TG 16:0_14:0_17:0

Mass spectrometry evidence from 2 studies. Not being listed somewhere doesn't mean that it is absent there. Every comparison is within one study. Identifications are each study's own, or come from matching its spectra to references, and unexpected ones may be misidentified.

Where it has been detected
bone (Homo sapiens)	1 study
bone marrow-derived macrophages (Mus musculus)	1 study

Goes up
LPS plus IFNγ vs untreated [bone marrow-derived macrophages from mice]: 2.6× (n=4)